Sus scrofa CREG1, Cellular repressor of E1A stimulated genes 1

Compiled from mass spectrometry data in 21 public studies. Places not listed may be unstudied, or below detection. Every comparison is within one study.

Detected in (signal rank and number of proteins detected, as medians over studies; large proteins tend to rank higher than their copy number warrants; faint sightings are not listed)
endometrium — rank 1100 of 5100 (1 study)
blood plasma — rank 520 of 1000 (1 study)
liver — rank 1300 of 5600 (1 study)
glomerulus — rank 680 of 1400 (1 study)
lung — rank 1300 of 4600 (1 study)
sperm — rank 800 of 1800 (1 study)
airway leukocytes — rank 970 of 2400 (1 study)
kidney — rank 1300 of 3300 (1 study)
pancreatic ductal organoids — rank 2000 of 8300 (1 study)
fermented sausage (Sus scrofa with Lactococcus lactis) — rank 1300 of 1900 (1 study)
lung — rank 2000 of 4200 (2 studies, 1300 to 2700)
cerebral cortex — rank 2400 of 4600 (1 study)
caudate nucleus — rank 2700 of 5100 (1 study)
granulosa cells — rank 2500 of 4300 (1 study)
pituitary gland — rank 3100 of 6400 (1 study)
lung lower lobe — rank 2200 of 3200 (1 study)
anterior pituitary cells — rank 3300 of 6400 (1 study)
longissimus dorsi muscle — rank 3000 of 5100 (1 study)
left atrium — rank 3500 of 5200 (1 study)
pancreas — rank 4200 of 6900 (1 study)

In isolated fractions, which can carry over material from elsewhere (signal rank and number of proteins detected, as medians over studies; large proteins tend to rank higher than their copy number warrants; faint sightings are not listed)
blood plasma, depleted of abundant proteins — rank 290 of 1100 (1 study)

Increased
backfat of Ningxiang barrow pigs; 240 days vs 60 days of age: 1.7x (n=3)
backfat of Ningxiang barrow pigs; 360 days vs 60 days of age: 1.7x (n=3)
liver of 3-day-old wild-type piglets; born to hyperglycemic mothers vs born to normoglycemic mothers: 1.9x (n=9)